Progestin and adipoQ receptor family member 4 (PAQR4) in Homo sapiens

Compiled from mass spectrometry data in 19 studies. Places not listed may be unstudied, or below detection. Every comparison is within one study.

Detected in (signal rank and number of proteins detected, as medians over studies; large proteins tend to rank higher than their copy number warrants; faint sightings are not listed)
  telencephalic organoids | rank 3100 of 5900 (1 study)
  Merkel cell carcinoma xenograft tumor (Homo sapiens with Mus musculus) | rank 5200 of 11000 (1 study)
  CD4+ T cells | rank 4500 of 7700 (1 study)
  22Rv1 cells | rank 4600 of 7300 (1 study)
  NCI-H660 cells | rank 5200 of 9500 (1 study)
  MIA PaCa-2 cells | rank 5500 of 8600 (1 study)
  1321N1 cells | rank 6400 of 11000 (1 study)
  iPSC-derived dopaminergic neurons | rank 5800 of 8800 (1 study)
  D283 Med cells | rank 6300 of 9600 (1 study)
  LS180 cells | rank 6700 of 11000 (1 study)

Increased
  day 8 vs day 0 of neuronal differentiation, in H9 human embryonic stem cells differentiating into induced neurons by NGN2 induction: 1.3× (n=2)
  day 10 vs day 0 of neuronal differentiation, in H9 human embryonic stem cells differentiating into induced neurons by NGN2 induction: 1.5× (n=2)
  day 12 vs day 0 of neuronal differentiation, in H9 human embryonic stem cells differentiating into induced neurons by NGN2 induction: 1.4× (n=2)
  day 3 vs day 0 of doxycycline-induced NGN3 differentiation, in human NGN3-inducible iPSC-derived neurons (NGN3m line) differentiated in culture: 2.1× (n=3)
  large cell carcinoma vs adenocarcinoma, in early-stage non-small cell lung cancer tumours: 1.3× (n=22)
  large cell neuroendocrine carcinoma vs adenocarcinoma, in early-stage non-small cell lung cancer tumours: 1.8× (n=10)
  hypoxia vs normoxia, both at pH 6.4, in human SW1222 colorectal cancer cells: 2.2× (n=3)

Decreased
  ITM2B knockdown vs control, in migrasomes purified from human 786-O renal carcinoma cells: 1.6× (n=3)
  FLAG-UPF3A overexpression vs wild type, in human HEK293 cells: quantified only in wild type (n=4)
  DMAC1 knockout vs wild type, in human HEK293T cells: 1.5× (n=3)
  DMAG-17 (3 days) vs untreated, in proliferative early-passage human IMR90 lung fibroblasts: quantified only in untreated (n=3)
  day 1 vs day 0 of neuronal differentiation, in H9 human embryonic stem cells differentiating into induced neurons by NGN2 induction: 1.5× (n=2)
  day 1 vs day 0 of doxycycline-induced NGN3 differentiation, in human NGN3-inducible iPSC-derived neurons (NGN3m line) differentiated in culture: quantified only in Day 0 (n=3)
  differentiation for 10 days vs undifferentiated, wild type, in human SH-SY5Y neuroblastoma cells: quantified only in WT undifferentiated (n=3)
  TBXT-inhibiting DARPin D4 vs control DARPin E3_5, both with non-targeting sgRNA, in human UM-Chor1 chordoma cells expressing Cas9: 2.5× (n=3)
  TBXT-inhibiting DARPin D4 vs control DARPin E3_5, both with IGFBP3 knockout, in human UM-Chor1 chordoma cells expressing Cas9: 3.6× (n=3)